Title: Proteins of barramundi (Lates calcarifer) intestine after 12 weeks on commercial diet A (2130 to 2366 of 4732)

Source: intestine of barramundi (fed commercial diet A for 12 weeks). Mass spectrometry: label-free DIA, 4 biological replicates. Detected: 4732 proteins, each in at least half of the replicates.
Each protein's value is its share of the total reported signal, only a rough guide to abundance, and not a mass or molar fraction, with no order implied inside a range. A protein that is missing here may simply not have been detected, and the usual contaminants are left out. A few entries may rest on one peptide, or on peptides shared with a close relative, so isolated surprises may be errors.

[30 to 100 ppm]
Ectonucleotide pyrophosphatase/phosphodiesterase 2 (A0A4W6BM90); Desmoplakin SH3 domain-containing protein (A0A4W6BNQ2); Lipid droplet-associated hydrolase (Lipid droplet-associated serine hydrolase) (A0A4W6BNS3); D-dopachrome decarboxylase (EC 4.1.1.84) (A0A4W6BQQ0); Cystatin C (amyloid angiopathy and cerebral hemorrhage) (A0A4W6BW06); Ig-like domain-containing protein (A0A4W6C1Y0); protein-serine/threonine phosphatase (EC 3.1.3.16) (A0A4W6C4K8); Heat shock protein family A (Hsp70) member 12A.2 (A0A4W6C9T5); Fucolectin tachylectin-4 pentraxin-1 domain-containing protein (A0A4W6CHV1).
TLDc domain-containing protein (A0A4W6CLE9); Ig-like domain-containing protein (A0A4W6CP01); Fibrinogen alpha/beta/gamma chain coiled coil domain-containing protein (A0A4W6CP57); NACHT LRR and PYD domain-containing protein (A0A4W6CV31); 15-hydroxyprostaglandin dehydrogenase (A0A4W6CY39); NACHT domain-containing protein (A0A4W6CZ48); Interferon-induced GTP-binding protein Mx (Interferon-inducible Mx protein) (A0A4W6D5Y3); Cytochrome P450, family 2, subfamily X, polypeptide 9 (A0A4W6DE93); Peptidase M60 domain-containing protein (A0A4W6DRZ1).
Ig-like domain-containing protein (A0A4W6DUG7); Antifreeze protein type IV (A0A4W6DZC4); NADH dehydrogenase [ubiquinone] 1 beta subcomplex subunit 11, mitochondrial (Complex I-ESSS) (NADH-ubiquinone oxidoreductase ESSS subunit) (A0A4W6E624); FUN14 domain-containing protein 2 (Hepatitis C virus core-binding protein 6) (A0A4W6ED32); Ig-like domain-containing protein (A0A4W6EKA1); Ig-like domain-containing protein (A0A4W6ELJ2); Uncharacterized protein (A0A4W6EMW3); Aminopeptidase (EC 3.4.11.-) (A0A4W6ENH2); Ig-like domain-containing protein (A0A4W6EPC0).
NACHT LRR and PYD domain-containing protein (A0A4W6F4C2); B30.2/SPRY domain-containing protein (A0A4W6F892); Guanine nucleotide-binding protein subunit gamma (A0A4W6FAQ9); Zgc:152951 (A0A4W6FE59); ATP-binding cassette, sub-family B (MDR/TAP), member 11a (A0A4W6FJ23); B30.2/SPRY domain-containing protein (A0A4W6FLB0); Myosin, heavy chain 14, non-muscle (A0A4W6FPC6); Apolipoprotein M (A0A4W6FSI6); Nucleoside diphosphate-linked moiety X motif 17 (A0A4W6FST2).
Uncharacterized protein (A0A4W6FTB3); PLD phosphodiesterase domain-containing protein (A0A4W6FU96); Ig-like domain-containing protein (A0A4W6FWB2); Serine hydrolase like (A0A4W6FXZ1); AIG1-type G domain-containing protein (A0A4W6G4L6); P-type domain-containing protein (A0A4W6G9A5); Acyl-CoA thioesterase 22 (acot20); 2-aminoethanethiol (cysteamine) dioxygenase a (ADO); ADP-dependent glucokinase 2 (adpgk2).
ADRM1 26S proteasome ubiquitin receptor (ADRM1); Arylformamidase (AFMID); Argonaute RISC component 1 (AGO1); AHNAK nucleoprotein (AHNAK); AHA1, activator of heat shock protein ATPase homolog 1b (AHSA1); Aminoacyl tRNA synthase complex-interacting multifunctional protein 2 (Multisynthase complex auxiliary component p38) (Protein JTV-1) (AIMP2); non-specific serine/threonine protein kinase (EC 2.7.11.1) (AKT2); Delta-1-pyrroline-5-carboxylate synthase (ALDH18A1); Anoctamin (ANO10).
Anoctamin (ano10b); AP complex subunit sigma (AP1S1); AP complex subunit beta (AP3B1); AP-4 complex subunit mu-1 (AP4M1); Apoptosis inhibitor 5 (API5); Apolipoprotein C-II (Apo-CII) (ApoC-II) (Apolipoprotein C2) (apoc2); Adaptor protein, phosphotyrosine interaction, PH domain and leucine zipper containing 1 (APPL1); PRA1 family protein (ARL6IP5); Actin-related protein 2/3 complex subunit 5 (ARPC5).
Copper transport protein ATOX1 (Metal transport protein ATX1) (atox1); ATP synthase membrane subunit K, mitochondrial (atp5md); Beta-1,4 N-acetylgalactosaminyltransferase (B4GALNT1); Endoplasmic reticulum transmembrane protein (BCAP31); BRO1 domain-containing protein BROX (BRO1 domain- and CAAX motif-containing protein) (BROX); Complement component 5 (c5); Complement C8 alpha chain (C8A); Calcium binding protein 39 (CAB39); Carbamoyl-phosphate synthetase 2, aspartate transcarbamylase, and dihydroorotase (CAD).
Calcium/calmodulin dependent serine protein kinase (CASK); CD2-associated protein (CD2AP); CD44 antigen (cd44b); pancreatic elastase (EC 3.4.21.36) (CELA1); Clustered mitochondria protein homolog (CLUH); Cytidine/uridine monophosphate kinase 2 (CMPK2); CoA synthase (COASY); Collagen type VI alpha 1 chain (COL6A1); Coatomer subunit zeta (COPZ1).
Ubiquinone biosynthesis monooxygenase COQ6, mitochondrial (EC 1.14.13.-) (Coenzyme Q10 monooxygenase 6) (COQ6); Coenzyme Q8B (COQ8B); Carboxypeptidase Z (CPZ); Cytokine receptor-like factor 3 (CRLF3); Carnitine O-octanoyltransferase (CROT); Pentraxin family member (CRP); Cleavage stimulation factor, 3' pre-RNA, subunit 3 (CSTF3); CYFIP-related Rac1 interactor A (CYRIA); DAB adaptor protein 2 (DAB2).
Dynactin subunit 1 (DCTN1); Aromatic-L-amino-acid decarboxylase (EC 4.1.1.28) (DOPA decarboxylase) (DDC); Pre-mRNA-processing ATP-dependent RNA helicase PRP5 (EC 3.6.4.13) (Pre-mRNA-processing ATP-dependent RNA helicase prp5) (DDX46); Dehydrogenase/reductase 11a (DHRS11); H/ACA ribonucleoprotein complex subunit DKC1 (Dyskerin) (DKC1); DnaJ heat shock protein family (Hsp40) member B1b (dnajb1b); Dedicator of cytokinesis 8 (DOCK8); Eukaryotic translation initiation factor 2 subunit 2 (Eukaryotic translation initiation factor 2 subunit beta) (EIF2S2); Eukaryotic translation initiation factor 3 subunit G (EIF3G).
Eukaryotic translation initiation factor 3 subunit M (eIF3m) (EIF3M); Eukaryotic translation initiation factor 4 gamma, 1a (EIF4G1); ER membrane protein complex subunit 1 (EMC1); Electron transfer flavoprotein subunit beta (Beta-ETF) (ETFB); Fibulin-5 (FBLN5); Mitochondrial fission 1 protein (FIS1); peptidylprolyl isomerase (EC 5.2.1.8) (FKBP4); Formin binding protein 1 (FNBP1); Alpha-ketoglutarate-dependent dioxygenase FTO (FTO).
Glycine C-acetyltransferase (GCAT); Geranylgeranyl diphosphate synthase 1 (GGPS1); Golgi apparatus protein 1 (GLG1); Guanine nucleotide-binding protein G(s) subunit alpha (Adenylate cyclase-stimulating G alpha protein) (GNAS); Glucosamine 6-phosphate N-acetyltransferase (EC 2.3.1.4) (GNPNAT1); Gasdermin Eb (GSDME); Glycogen synthase kinase-3 beta (EC 2.7.11.26) (GSK3B); HBS1-like protein (HBS1L); beta-N-acetylhexosaminidase (EC 3.2.1.52) (HEXD).
Hydroxymethylglutaryl-CoA lyase, mitochondrial (EC 4.1.3.4) (3-hydroxy-3-methylglutarate-CoA lyase) (HMGCL); 3-hydroxy-3-methylglutaryl coenzyme A reductase (HMG-CoA reductase) (EC 1.1.1.34) (HMGCR); Immediate early response 3-interacting protein 1 (IER3IP1); Insulin like growth factor binding protein acid labile subunit (IGFALS); Interleukin enhancer binding factor 2 (ILF2); Kinesin light chain (klc1b); Laminin, beta 1b (lamb1b); Legumain (EC 3.4.22.34) (Protease, cysteine 1) (LGMN); Protein lin-7 homolog (lin7c).
Lectin, mannose-binding 2 (LMAN2); NDUFA4 mitochondrial complex associated b (LOC108873442); Poly [ADP-ribose] polymerase (LOC108874995); Guanine nucleotide binding protein (G protein), alpha inhibiting activity polypeptide 1 (LOC108875401); Poly (ADP-ribose) polymerase family, member 12a (LOC108879783); Importin N-terminal domain-containing protein (LOC108880441); pancreatic elastase (EC 3.4.21.36) (LOC108881697); Uncharacterized protein (LOC108881856); Ig-like domain-containing protein (LOC108882203).
VWFA domain-containing protein (LOC108884542); Ig-like domain-containing protein (LOC108889445); C1q domain-containing protein (LOC108891004); Tripartite motif containing 35-12 (LOC108892380); Elongation factor 1-alpha (LOC108898928); Prostaglandin reductase 1 (LOC108903070); Lysophosphatidylcholine acyltransferase 2 (LPCAT2); LPS responsive beige-like anchor protein (LRBA); LDL receptor related protein 1 (LRP1).
Leucine rich repeat containing 1 (LRRC1); U6 snRNA-associated Sm-like protein LSm2 (LSM2); Macrophage receptor with collagenous structure (MARCO); Mitochondrial calcium uniporter regulator 1 (mcur1); Methionine aminopeptidase (EC 3.4.11.18) (METAP1); non-specific serine/threonine protein kinase (EC 2.7.11.1) (MINK1); Mannose-6-phosphate isomerase (EC 5.3.1.8) (MPI); Large ribosomal subunit protein uL24m (39S ribosomal protein L24, mitochondrial) (MRPL24); Metastasis associated 1 family, member 2 (MTA2).
N-terminal amino-acid N(alpha)-acetyltransferase NatA (EC 2.3.1.255) (NAA10); Nucleosome assembly protein 1-like 4a (nap1l4a); Neural cell adhesion molecule 1a (NCAM1); Nuclear cap binding protein subunit 1 (NCBP1); Nck-associated protein 1 (NCKAP1); NCK associated protein 1 like (NCKAP1L); NADH dehydrogenase [ubiquinone] 1 alpha subcomplex subunit 6 (NDUFA6); NECAP endocytosis associated 2 (NECAP2); cysteine desulfurase (EC 2.8.1.7) (NFS1).
NHL repeat containing 2 (NHLRC2); Nidogen 2 (NID2); NOP58 ribonucleoprotein homolog (yeast) (NOP58); Guanylate cyclase (EC 4.6.1.2) (NPR2); NAD(P) dependent steroid dehydrogenase-like (NSDHL); 5'-nucleotidase, cytosolic IIb (nt5c2b); Oxysterol-binding protein (OSBPL11); Oxysterol-binding protein (OSBPL8); poly(ADP-ribose) glycohydrolase (EC 3.2.1.143) (pargl).
Protein-serine/threonine kinase (EC 2.7.11.-) (PDK3); Pyridoxal-dependent decarboxylase domain containing 1 (PDXDC1); Prefoldin subunit 2 (PFDN2); Serine/threonine-protein phosphatase PGAM5, mitochondrial (PGAM5); Pyroglutamyl-peptidase I (EC 3.4.19.3) (PGPEP1); PHD finger protein 24 (PHF24); Pirin (PIR); Platelet-activating factor acetylhydrolase (EC 3.1.1.47) (PLA2G7); Periplakin (PPL).
Serine/threonine protein phosphatase 2A regulatory subunit (PPP2R5E); Serine/threonine-protein phosphatase (EC 3.1.3.16) (PPP4C); Serine/threonine-protein phosphatase (EC 3.1.3.16) (PPP5C); Protein phosphatase 6, regulatory subunit 2a (PPP6R2); Proteasome 26S subunit, ATPase 1a (PSMC1); Prostaglandin D2 synthase a (ptgdsa); Prostaglandin reductase 2 (EC 1.3.1.48) (15-oxoprostaglandin 13-reductase) (PTGR2); Prostaglandin reductase 3 (PTGR3); Receptor-type tyrosine-protein phosphatase F (EC 3.1.3.48) (PTPRF).
Queuosine 5'-phosphate N-glycosylase/hydrolase (EC 3.2.2.-) (Queuosine-nucleotide N-glycosylase/hydrolase) (QNG1); small monomeric GTPase (EC 3.6.5.2) (RAB5A); RAN GTPase activating protein 1a (RANGAP1); Retinol dehydrogenase (EC 1.1.1.300) (RDH8); Ras homolog gene family, member Gd (rhogd); RAS related 2 (RRAS2); Reticulon (rtn4a); Sarcosine dehydrogenase (SARDH); Syndecan binding protein (syntenin) 2 (sdcbp2).
SEC23 interacting protein (SEC23IP); SEC31 homolog B, COPII coat complex component (SEC31B); Serpin domain-containing protein (serpinf1); Endophilin-A2 (Endophilin-2) (SH3GL1); Pre-mRNA-processing factor 39 (si:ch211-114c17.1); Inosine-uridine preferring nucleoside hydrolase (si:ch211-201h21.5); NAD-dependent protein deacetylase (EC 2.3.1.286) (SIRT2); Solute carrier family 35 member A1 (SLC35A1); Structural maintenance of chromosomes flexible hinge domain containing 1 (SMCHD1).
Sphingomyelin phosphodiesterase acid like 3A (SMPDL3A); WD40 repeat-containing protein SMU1 (Smu-1 suppressor of mec-8 and unc-52 protein homolog) (SMU1); Sorting nexin (SNX5); Sorbin and SH3 domain containing 3 (sorbs3); Spectrin beta chain (SPTBN2); Signal recognition particle 54 kDa protein (SRP54); Signal recognition particle receptor subunit beta (srprb); Serine and arginine rich splicing factor 3 (SRSF3); Ssu-2 homolog, related sequence 1 (ssuh2rs1).
Small ubiquitin-related modifier (SUMO) (SUMO1); non-specific serine/threonine protein kinase (EC 2.7.11.1) (TAOK2); Transforming growth factor beta-1-induced transcript 1 protein (TGFB1I1); Translocase of inner mitochondrial membrane 44 homolog (yeast) (TIMM44); Transmembrane 6 superfamily member 2a (tm6sf2a); Transmembrane 9 superfamily member (TM9SF3); Transmembrane protein 214 (TMEM214); Transmembrane protein 38B (TMEM38B); protein disulfide-isomerase (EC 5.3.4.1) (TMX3).
Tumor necrosis factor, alpha-induced protein 8-like 2b (TNFAIP8L2); Tubulin polymerization promoting protein (TPPP); Trafficking protein particle complex subunit 2-like protein (TRAPPC2L); Tetraspanin (TSPAN6); Thioredoxin domain-containing protein 12 (EC 1.8.4.2) (TXNDC12); Ubiquitin-fold modifier-conjugating enzyme 1 (UFC1); Ubiquitin recognition factor in ER associated degradation 1 (UFD1); Unc-45 myosin chaperone A (UNC45A); Vasodilator stimulated phosphoprotein (VASP).
3-oxoacyl-[acyl-carrier-protein] reductase FabG (zgc:101858); Zinc finger, matrin-type 2 (ZMAT2); Protein phosphatase 1 regulatory subunit (zmp:0000001167).